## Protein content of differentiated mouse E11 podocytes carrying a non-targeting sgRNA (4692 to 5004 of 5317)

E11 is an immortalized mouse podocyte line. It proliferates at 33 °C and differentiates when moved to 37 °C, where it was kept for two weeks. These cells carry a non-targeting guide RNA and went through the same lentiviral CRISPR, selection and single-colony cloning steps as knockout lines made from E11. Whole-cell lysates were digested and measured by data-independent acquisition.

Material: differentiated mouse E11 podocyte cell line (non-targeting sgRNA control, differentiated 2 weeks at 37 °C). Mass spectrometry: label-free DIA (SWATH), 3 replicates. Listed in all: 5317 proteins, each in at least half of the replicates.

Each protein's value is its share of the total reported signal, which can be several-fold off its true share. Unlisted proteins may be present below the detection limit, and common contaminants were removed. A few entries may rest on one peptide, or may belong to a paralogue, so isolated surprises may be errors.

- Mtatp6 – ATP synthase F(0) complex subunit a; 8.8 ppm
- Arfgap3 – ADP-ribosylation factor GTPase-activating protein 3; 8.8 ppm
- Gtf2e2 – General transcription factor IIE subunit 2; 8.8 ppm
- Mttp – Microsomal triglyceride transfer protein large subunit; 8.7 ppm
- Spin1 – Spindlin-1; 8.7 ppm
- Slc25a21 – Mitochondrial 2-oxodicarboxylate carrier; 8.7 ppm
- Oxsm – 3-oxoacyl-[acyl-carrier-protein] synthase, mitochondrial; 8.7 ppm
- Vamp4 – Vesicle-associated membrane protein 4; 8.7 ppm
- Ankhd1 – Ankyrin repeat and KH domain-containing 1; 8.7 ppm
- Wdr35 – WD repeat-containing protein 35; 8.7 ppm
- Tuft1 – Tuftelin; 8.7 ppm
- Mroh1 – Maestro heat-like repeat-containing protein family member 1; 8.7 ppm
- Trmt5 – tRNA (guanine(37)-N(1))-methyltransferase; 8.6 ppm
- Grcc10 – Protein C10; 8.6 ppm
- Ahdc1 – Transcription factor Gibbin; 8.6 ppm
- Ccny – Cyclin-Y; 8.6 ppm
- Metap1d – Methionine aminopeptidase 1D, mitochondrial; 8.6 ppm
- Htt – Huntingtin; 8.6 ppm
- Fbxo30 – F-box only protein 30; 8.6 ppm
- Pusl1 – tRNA pseudouridine synthase-like 1; 8.6 ppm
- Stat2 – Signal transducer and activator of transcription 2; 8.6 ppm
- Slc38a9 – Neutral amino acid transporter 9; 8.6 ppm
- Usp34 – Ubiquitin carboxyl-terminal hydrolase 34; 8.5 ppm
- Gatc – Glutamyl-tRNA(Gln) amidotransferase subunit C, mitochondrial; 8.5 ppm, seen in 2 of 3
- Plekha5 – Pleckstrin homology domain-containing, family A member 5; 8.5 ppm, seen in 2 of 3
- Nars2 – Asparaginyl-tRNA synthetase; 8.5 ppm, seen in 2 of 3
- Kntc1 – Kinetochore-associated protein 1; 8.5 ppm
- Phf10 – PHD finger protein 10; 8.5 ppm
- Rab13 – Ras-related protein Rab-13; 8.5 ppm, seen in 2 of 3
- Adck1 – AarF domain-containing protein kinase 1; 8.5 ppm
- Ak6 – Adenylate kinase isoenzyme 6; 8.5 ppm
- C1galt1 – Glycoprotein-N-acetylgalactosamine 3-beta-galactosyltransferase 1; 8.5 ppm
- Med27 – Mediator of RNA polymerase II transcription subunit 27; 8.5 ppm
- Man2a2 – Alpha-mannosidase 2x; 8.5 ppm
- Trmt11 – tRNA (guanine(10)-N(2))-methyltransferase TRMT11; 8.4 ppm
- Tst – Thiosulfate sulfurtransferase; 8.4 ppm, seen in 2 of 3
- Ep400 – E1A-binding protein p400; 8.4 ppm
- Ppp1r21 – Protein phosphatase 1 regulatory subunit 21; 8.4 ppm
- Mbtps1 – Membrane-bound transcription factor site-1 protease; 8.4 ppm
- Zswim8 – Zinc finger SWIM domain-containing protein 8; 8.4 ppm
- Kiaa1549 – UPF0606 protein KIAA1549; 8.4 ppm
- Otud7b/Otud7a – OTU domain-containing protein 7B; 8.4 ppm
- Exoc6b – Exocyst complex component 6B; 8.4 ppm
- Zyg11b – Protein zyg-11 homolog B; 8.4 ppm
- Mdfic – MyoD family inhibitor domain-containing protein; 8.4 ppm
- Gtf2h2 – General transcription factor IIH subunit 2; 8.4 ppm
- Git2 – ARF GTPase-activating protein GIT2; 8.4 ppm
- Ddx31 – ATP-dependent DNA helicase DDX31; 8.4 ppm
- Nbn – Nibrin; 8.4 ppm, seen in 2 of 3
- Fnbp1 – Formin-binding protein 1; 8.4 ppm
- Coq5 – 2-methoxy-6-polyprenyl-1,4-benzoquinol methylase, mitochondrial; 8.4 ppm, seen in 2 of 3
- Brd7 – Bromodomain-containing protein 7; 8.3 ppm
- Large1 – Xylosyl- and glucuronyltransferase LARGE1; 8.3 ppm, seen in 2 of 3
- Tomm40l – Mitochondrial import receptor subunit TOM40B; 8.3 ppm
- Fndc3a – Fibronectin type-III domain-containing protein 3A; 8.3 ppm
- Gpr39 – G-protein coupled receptor 39; 8.3 ppm
- Tp53bp2 – Apoptosis-stimulating of p53 protein 2; 8.3 ppm
- Pitpnm2 – Membrane-associated phosphatidylinositol transfer protein 2; 8.3 ppm
- Plcg1 – 1-phosphatidylinositol 4,5-bisphosphate phosphodiesterase gamma-1; 8.3 ppm
- Dpy19l1 – Protein C-mannosyl-transferase DPY19L1; 8.3 ppm
- Rptor – Regulatory-associated protein of mTOR; 8.2 ppm
- Skt – Sickle tail protein; 8.2 ppm
- Eya2 – Protein phosphatase EYA2; 8.2 ppm
- Hnf1b – Hepatocyte nuclear factor 1-beta; 8.2 ppm
- Cactin – Splicing factor Cactin; 8.2 ppm
- Ercc3 – General transcription and DNA repair factor IIH helicase/translocase subunit XPB; 8.2 ppm
- Arhgef40 – Rho guanine nucleotide exchange factor 40; 8.2 ppm
- Ddias – DNA damage-induced apoptosis suppressor protein; 8.2 ppm
- Fam210b – Protein FAM210B, mitochondrial; 8.2 ppm
- Pole – DNA polymerase epsilon catalytic subunit A; 8.2 ppm
- Selenot – Thioredoxin reductase-like selenoprotein T; 8.2 ppm
- Alkbh5 – RNA demethylase ALKBH5; 8.2 ppm
- Kdm4b – Lysine-specific demethylase 4B; 8.2 ppm
- Sgf29 – SAGA-associated factor 29; 8.2 ppm
- Ddhd2 – Triacylglycerol hydrolase DDHD2; 8.2 ppm
- Scaf1 – Splicing factor, arginine/serine-rich 19; 8.2 ppm
- Adat3 – Probable inactive tRNA-specific adenosine deaminase-like protein 3; 8.2 ppm
- Virma – Protein virilizer homolog; 8.1 ppm
- Trps1 – Zinc finger transcription factor Trps1; 8.1 ppm, seen in 2 of 3
- Gcc2 – GRIP and coiled-coil domain-containing protein 2; 8.1 ppm
- Ppm1l – Protein phosphatase 1L; 8.1 ppm
- Arl10 – ADP-ribosylation factor-like protein 10; 8.1 ppm
- Dpyd – Dihydropyrimidine dehydrogenase [NADP(+)]; 8.1 ppm
- Cyb561a3 – Lysosomal membrane ascorbate-dependent ferrireductase CYB561A3; 8.1 ppm
- Anks4b – Ankyrin repeat and SAM domain-containing protein 4B; 8.1 ppm, seen in 2 of 3
- Zfyve1 – Zinc finger FYVE domain-containing protein 1; 8.1 ppm
- Tmppe – Transmembrane protein with metallophosphoesterase domain; 8.1 ppm
- Cog2 – Conserved oligomeric Golgi complex subunit 2; 8.1 ppm
- Fyco1 – FYVE and coiled-coil domain-containing protein 1; 8.1 ppm
- Znf687 – Zinc finger protein 687; 8.1 ppm
- Dnajb14 – DnaJ homolog subfamily B member 14; 8.1 ppm
- Zmym4 – Zinc finger MYM-type protein 4; 8 ppm
- Cemip2 – Cell surface hyaluronidase; 8 ppm
- Arhgap42 – Rho GTPase-activating protein 42; 8 ppm
- Acap2 – Arf-GAP with coiled-coil, ANK repeat and PH domain-containing protein 2; 8 ppm
- Mblac2 – Acyl-coenzyme A thioesterase MBLAC2; 8 ppm
- Nkrf – NF-kappa-B-repressing factor; 8 ppm
- Ncdn – Neurochondrin; 8 ppm
- Ankrd13a – Ankyrin repeat domain-containing protein 13A; 8 ppm
- Tenm4 – Teneurin-4; 8 ppm, seen in 2 of 3
- Coil – Coilin; 8 ppm
- Tbc1d10b – TBC1 domain family member 10B; 8 ppm
- Bloc1s5 – Biogenesis of lysosome-related organelles complex 1 subunit 5; 8 ppm
- Chd8 – Chromodomain-helicase-DNA-binding protein 8; 8 ppm
- Gtpbp6 – Putative GTP-binding protein 6; 8 ppm
- Cnot11 – CCR4-NOT transcription complex subunit 11; 8 ppm
- Borcs6 – BLOC-1-related complex subunit 6; 8 ppm
- Gemin8 – Gem-associated protein 8; 8 ppm
- Ptcd1 – Pentatricopeptide repeat-containing protein 1, mitochondrial; 7.9 ppm
- Bloc1s3 – Biogenesis of lysosome-related organelles complex 1 subunit 3; 7.9 ppm
- Homer3 – Homer protein homolog 3; 7.9 ppm
- Prkd3 – Serine/threonine-protein kinase D3; 7.9 ppm
- Gas1 – Growth arrest-specific protein 1; 7.9 ppm
- Pdp2 – [Pyruvate dehydrogenase [acetyl-transferring]]-phosphatase 2, mitochondrial; 7.9 ppm, seen in 2 of 3
- Otud6b – Deubiquitinase OTUD6B; 7.9 ppm
- Slc29a3 – Equilibrative nucleoside transporter 3; 7.9 ppm
- Cul7 – Cullin-7; 7.9 ppm
- Mfsd5 – Molybdate-anion transporter; 7.9 ppm, seen in 2 of 3
- Ncor1 – Nuclear receptor corepressor 1; 7.9 ppm, seen in 2 of 3
- Sirt4 – NAD-dependent protein lipoamidase sirtuin-4, mitochondrial; 7.9 ppm
- Cfap36 – Cilia- and flagella-associated protein 36; 7.8 ppm
- Etv6 – Transcription factor ETV6; 7.8 ppm
- 2310061I04Rik – RIKEN cDNA 2310061I04 gene; 7.8 ppm
- Arhgef11 – Rho guanine nucleotide exchange factor (GEF) 11; 7.8 ppm
- Dync2li1 – Cytoplasmic dynein 2 light intermediate chain 1; 7.8 ppm
- Ttc19 – Tetratricopeptide repeat protein 19, mitochondrial; 7.8 ppm
- Nherf2 – Na(+)/H(+) exchange regulatory cofactor NHE-RF2; 7.8 ppm
- Rce1 – CAAX prenyl protease 2; 7.8 ppm
- Ctu2 – Cytoplasmic tRNA 2-thiolation protein 2; 7.8 ppm
- Nup42 – Nucleoporin NUP42; 7.8 ppm
- Aftph – Aftiphilin; 7.7 ppm
- Emilin1 – EMILIN-1; 7.7 ppm
- Ociad2 – OCIA domain-containing protein 2; 7.7 ppm
- Dgcr8 – Microprocessor complex subunit DGCR8; 7.7 ppm
- Stard3 – StAR-related lipid transfer protein 3; 7.7 ppm
- Atad2b – ATPase family, AAA domain-containing 2B; 7.7 ppm, seen in 2 of 3
- Trmt61a – tRNA (adenine(58)-N(1))-methyltransferase catalytic subunit TRMT61A; 7.7 ppm
- Tle3 – Transducin-like enhancer protein 3; 7.7 ppm
- Eri3 – ERI1 exoribonuclease 3; 7.7 ppm
- Fundc1 – FUN14 domain-containing protein 1; 7.7 ppm
- Kdm1b – Lysine-specific histone demethylase 1B; 7.7 ppm
- Bcl2 – Apoptosis regulator Bcl-2; 7.7 ppm
- Arhgap21 – Rho GTPase-activating protein 21; 7.7 ppm, seen in 2 of 3
- Lrrc20 – Leucine-rich repeat-containing protein 20; 7.7 ppm
- Unc5b – Netrin receptor UNC5B; 7.7 ppm, seen in 2 of 3
- Pole2 – DNA polymerase epsilon subunit 2; 7.6 ppm
- Cetn3 – Centrin-3; 7.6 ppm
- Nrbp2 – Nuclear receptor-binding protein 2; 7.6 ppm
- Phc2 – Polyhomeotic-like protein 2; 7.6 ppm
- Supt3 – SPT3, SAGA and STAGA complex component; 7.6 ppm
- Ca13 – Carbonic anhydrase 13; 7.6 ppm
- Eva1b – Protein eva-1 homolog B; 7.6 ppm
- Ppil2 – RING-type E3 ubiquitin-protein ligase PPIL2; 7.6 ppm
- Usp30 – Ubiquitin carboxyl-terminal hydrolase 30; 7.6 ppm
- Fam185a – Protein FAM185A; 7.6 ppm
- Nol9 – Polynucleotide 5'-hydroxyl-kinase NOL9; 7.6 ppm
- Elovl1 – Very long chain fatty acid elongase 1; 7.5 ppm
- Zmynd11 – Zinc finger MYND domain-containing protein 11; 7.5 ppm, seen in 2 of 3
- Retreg1 – Reticulophagy regulator 1; 7.5 ppm
- Pex6 – Peroxisomal ATPase PEX6; 7.5 ppm
- Leng8 – Leukocyte receptor cluster member 8 homolog; 7.5 ppm
- Pacs2 – Phosphofurin acidic cluster sorting protein 2; 7.5 ppm
- Pex3 – Peroxisomal biogenesis factor 3; 7.4 ppm
- Sec61a2 – Protein transport protein Sec61 subunit alpha isoform 2; 7.4 ppm
- Npnt – Nephronectin; 7.4 ppm
- Snx16 – Sorting nexin-16; 7.4 ppm
- Rbm12b2/Rbm12b1 – RNA-binding protein 12B-B; 7.4 ppm
- Med19 – Mediator of RNA polymerase II transcription subunit 19; 7.4 ppm
- Phc3 – Polyhomeotic-like protein 3; 7.4 ppm
- Chchd1 – Small ribosomal subunit protein mS37; 7.4 ppm
- Dhx37 – DEAH (Asp-Glu-Ala-His) box polypeptide 37; 7.4 ppm
- Gnl2 – Nucleolar GTP-binding protein 2; 7.4 ppm
- Slco3a1 – Solute carrier organic anion transporter family member 3A1; 7.3 ppm
- Slc30a5 – Proton-coupled zinc antiporter SLC30A5; 7.3 ppm
- Cenpa – Histone H3-like centromeric protein A; 7.3 ppm, seen in 2 of 3
- Hikeshi – Protein Hikeshi; 7.3 ppm
- Yeats2 – YEATS domain-containing protein 2; 7.3 ppm
- Slc50a1 – Sugar transporter SWEET1; 7.3 ppm
- Tmem237 – Transmembrane protein 237; 7.3 ppm
- Pdk2 – [Pyruvate dehydrogenase (acetyl-transferring)] kinase isozyme 2, mitochondrial; 7.3 ppm
- Ube2c – Ubiquitin-conjugating enzyme E2 C; 7.3 ppm
- Ndfip1 – NEDD4 family-interacting protein 1; 7.3 ppm
- Nde1 – Nuclear distribution protein nudE homolog 1; 7.2 ppm
- Polr3f – DNA-directed RNA polymerase III subunit RPC6; 7.2 ppm
- Trim32 – E3 ubiquitin-protein ligase TRIM32; 7.2 ppm
- Armc6 – Armadillo repeat-containing protein 6; 7.2 ppm
- Nfkbib – NF-kappa-B inhibitor beta; 7.2 ppm
- Nudcd3 – NudC domain-containing protein 3; 7.2 ppm
- Itfg1 – T-cell immunomodulatory protein; 7.2 ppm
- Dab2ip – Disabled homolog 2-interacting protein; 7.2 ppm
- Isg20l2 – Interferon-stimulated 20 kDa exonuclease-like 2; 7.2 ppm
- Fam120b – Constitutive coactivator of peroxisome proliferator-activated receptor gamma; 7.2 ppm
- Tbc1d17 – TBC1 domain family member 17; 7.2 ppm
- Limd1 – LIM domain-containing protein 1; 7.2 ppm
- Wtap – Pre-mRNA-splicing regulator WTAP; 7.2 ppm
- Fosl2 – Fos-related antigen 2; 7.2 ppm
- Pias1 – E3 SUMO-protein ligase PIAS1; 7.2 ppm
- Scrn2 – Secernin-2; 7.2 ppm
- Herc4 – Probable E3 ubiquitin-protein ligase HERC4; 7.1 ppm
- Gng7 – Guanine nucleotide-binding protein G(I)/G(S)/G(O) subunit gamma-7; 7.1 ppm
- Cyp4f16 – Cytochrome P450, family 4, subfamily f, polypeptide 17; 7.1 ppm
- Mrpl30 – Large ribosomal subunit protein uL30m; 7.1 ppm
- Mid1 – E3 ubiquitin-protein ligase Midline-1; 7 ppm
- Fuom – Fucose mutarotase; 7 ppm
- Kiaa2013 – Uncharacterized protein KIAA2013; 7 ppm
- Smg5 – Nonsense-mediated mRNA decay factor SMG5; 7 ppm, seen in 2 of 3
- Saal1 – Protein SAAL1; 7 ppm
- Sphk2 – Sphingosine kinase 2; 7 ppm
- Mocs1 – Molybdenum cofactor biosynthesis protein 1; 7 ppm
- Atp11b – Phospholipid-transporting ATPase IF; 7 ppm
- Tlk2 – Serine/threonine-protein kinase tousled-like 2; 6.9 ppm
- Pign – GPI ethanolamine phosphate transferase 1; 6.9 ppm
- Dip2b – Disco-interacting protein 2 homolog B; 6.9 ppm
- Avl9 – Late secretory pathway protein AVL9 homolog; 6.9 ppm
- Szrd1 – SUZ RNA-binding domain-containing; 6.9 ppm
- Arhgef28 – Rho guanine nucleotide exchange factor 28; 6.9 ppm
- Slu7 – Pre-mRNA-splicing factor SLU7; 6.9 ppm
- Itprip – Inositol 1,4,5-trisphosphate receptor-interacting protein; 6.9 ppm
- Nmd3 – 60S ribosomal export protein NMD3; 6.9 ppm
- Rpusd4 – Pseudouridylate synthase RPUSD4, mitochondrial; 6.9 ppm
- Jcad – Junctional cadherin 5-associated protein; 6.9 ppm, seen in 2 of 3
- Cln6 – Ceroid-lipofuscinosis, neuronal 6; 6.8 ppm
- Fez2 – Fasciculation and elongation protein zeta-2; 6.8 ppm
- Ap3m2 – AP-3 complex subunit mu-2; 6.8 ppm
- Taf4 – TATA-box-binding protein-associated factor 4; 6.8 ppm
- Me3 – NADP-dependent malic enzyme, mitochondrial; 6.8 ppm
- Mmaa – Methylmalonic aciduria type A homolog, mitochondrial; 6.8 ppm
- Lyn – Tyrosine-protein kinase Lyn; 6.8 ppm
- Pld1 – Phospholipase D1; 6.8 ppm
- Fras1 – Extracellular matrix organizing protein FRAS1; 6.8 ppm
- Hectd3 – E3 ubiquitin-protein ligase HECTD3; 6.8 ppm
- Yipf6 – Protein YIPF6; 6.8 ppm
- Setd7 – Histone-lysine N-methyltransferase SETD7; 6.8 ppm, seen in 2 of 3
- Tada3 – Transcriptional adapter 3; 6.7 ppm, seen in 2 of 3
- Trappc10 – Trafficking protein particle complex subunit 10; 6.7 ppm
- Fut8 – Alpha-(1,6)-fucosyltransferase; 6.7 ppm
- Adgre5 – Adhesion G protein-coupled receptor E5; 6.7 ppm, seen in 2 of 3
- Spag7 – Sperm-associated antigen 7; 6.7 ppm
- Zhx1 – Zinc fingers and homeoboxes protein 1; 6.7 ppm, seen in 2 of 3
- Lmo7 – LIM domain only 7; 6.7 ppm
- Mrm1 – rRNA methyltransferase 1, mitochondrial; 6.7 ppm
- Fbxo21 – F-box only protein 21; 6.6 ppm
- Serinc3 – Serine incorporator 3; 6.6 ppm
- Coq6 – Ubiquinone biosynthesis monooxygenase COQ6, mitochondrial; 6.6 ppm
- Rhbdd2 – Rhomboid domain-containing protein 2; 6.6 ppm
- Ppp1r9a – Protein phosphatase 1, regulatory subunit 9A; 6.6 ppm
- Cyld – Ubiquitin carboxyl-terminal hydrolase CYLD; 6.6 ppm
- Rnaseh2a – Ribonuclease H2 subunit A; 6.6 ppm
- Sde2 – Splicing regulator SDE2; 6.6 ppm
- Smarcad1 – SWI/SNF-related matrix-associated actin-dependent regulator of chromatin subfamily A containing DEAD/H box 1; 6.6 ppm
- Fbxw8 – F-box/WD repeat-containing protein 8; 6.6 ppm, seen in 2 of 3
- Sirt5 – NAD-dependent protein deacylase sirtuin-5, mitochondrial; 6.5 ppm
- Pdzk1ip1 – PDZK1-interacting protein 1; 6.5 ppm, seen in 2 of 3
- Terf2ip – Telomeric repeat-binding factor 2-interacting protein 1; 6.5 ppm
- Frmd8 – FERM domain-containing protein 8; 6.5 ppm
- Lrch1 – Leucine-rich repeat and calponin homology domain-containing protein 1; 6.5 ppm
- H2bc14/H2bc9/H2bc18/… – Histone H2B type 1-M; 6.5 ppm
- Dnajc16 – DnaJ homolog subfamily C member 16; 6.5 ppm
- Hira – Protein HIRA; 6.5 ppm
- Nol8 – Nucleolar protein 8; 6.5 ppm
- Psen2 – Presenilin-2; 6.5 ppm
- Cdk13 – Cyclin-dependent kinase 13; 6.5 ppm
- Cldn2 – Claudin-2; 6.4 ppm
- Pex16 – Peroxisomal membrane protein PEX16; 6.4 ppm
- Nsmce3 – Non-structural maintenance of chromosomes element 3 homolog; 6.4 ppm
- Pomt2 – Protein O-mannosyl-transferase 2; 6.4 ppm
- Slc10a7 – Sodium/bile acid cotransporter 7; 6.4 ppm
- Nop9 – Nucleolar protein 9; 6.4 ppm
- Atxn1l – Ataxin-1-like; 6.4 ppm
- C2cd2 – C2 domain-containing protein 2; 6.4 ppm
- B4galt7 – Beta-1,4-galactosyltransferase 7; 6.4 ppm
- Arb2a – Cotranscriptional regulator ARB2A; 6.4 ppm
- Sra1 – Steroid receptor RNA activator 1; 6.4 ppm
- Nck2 – Cytoplasmic protein NCK2; 6.4 ppm
- Tmem177 – Transmembrane protein 177; 6.4 ppm
- Sars2 – Serine--tRNA ligase, mitochondrial; 6.4 ppm
- F8a1 – 40-kDa huntingtin-associated protein; 6.3 ppm
- Adam15 – Disintegrin and metalloproteinase domain-containing protein 15; 6.3 ppm
- Plk1 – Serine/threonine-protein kinase PLK1; 6.3 ppm
- Retreg2 – Reticulophagy regulator 2; 6.3 ppm
- Plekhg5 – Pleckstrin homology domain-containing family G member 5; 6.3 ppm
- Pigx – GPI alpha-1,4-mannosyltransferase I, stabilizing subunit; 6.3 ppm, seen in 2 of 3
- Cyb561d2 – Transmembrane reductase CYB561D2; 6.3 ppm
- Q922M7 – Ashwin; 6.3 ppm
- Ccm2 – Cerebral cavernous malformations protein 2 homolog; 6.3 ppm
- Rogdi – Protein rogdi homolog; 6.2 ppm, seen in 2 of 3
- Atp9b – Probable phospholipid-transporting ATPase IIB; 6.2 ppm
- Tmem186 – Transmembrane protein 186; 6.2 ppm
- Ggt7 – Glutathione hydrolase 7; 6.2 ppm
- Slc25a36 – Solute carrier family 25 member 36; 6.2 ppm
- Dlg5 – Disks large homolog 5; 6.2 ppm
- Zscan26 – Zinc finger and SCAN domain-containing protein 26; 6.2 ppm
- Letmd1 – LETM1 domain-containing protein 1; 6.2 ppm
- Farp2 – FERM, ARHGEF and pleckstrin domain-containing protein 2; 6.2 ppm
- Sbf2/Sbf1 – Myotubularin-related protein 13; 6.2 ppm
- Ngly1 – Peptide-N(4)-(N-acetyl-beta-glucosaminyl)asparagine amidase; 6.1 ppm, seen in 2 of 3
- Mgat4b – Alpha-1,3-mannosyl-glycoprotein 4-beta-N-acetylglucosaminyltransferase B; 6.1 ppm
- Pomgnt1 – Protein O-linked-mannose beta-1,2-N-acetylglucosaminyltransferase 1; 6.1 ppm
- Sec22a – Vesicle-trafficking protein SEC22a; 6.1 ppm, seen in 2 of 3
- Plpp6 – Polyisoprenoid diphosphate/phosphate phosphohydrolase PLPP6; 6.1 ppm
- Usp3 – Ubiquitin carboxyl-terminal hydrolase 3; 6.1 ppm, seen in 2 of 3
- Aamp – Angio-associated migratory protein; 6.1 ppm
- Rfx1/Rfx3 – MHC class II regulatory factor RFX1; 6 ppm
- Ncapd3 – Condensin-2 complex subunit D3; 6 ppm
- Tjap1 – Tight junction-associated protein 1; 6 ppm
- Kif20a – Kinesin-like protein KIF20A; 6 ppm
- Stambp – STAM-binding protein; 6 ppm
- Lgr4 – Leucine-rich repeat-containing G-protein coupled receptor 4; 6 ppm, seen in 2 of 3
- Pbx1 – Pre-B-cell leukemia transcription factor 1; 6 ppm
- P3h3 – Prolyl 3-hydroxylase 3; 6 ppm
- Retsat – All-trans-retinol 13,14-reductase; 5.9 ppm
- Rcor3/Rcor1 – REST corepressor 3; 5.9 ppm, seen in 2 of 3
- Rwdd4 – RWD domain-containing protein 4; 5.9 ppm, seen in 2 of 3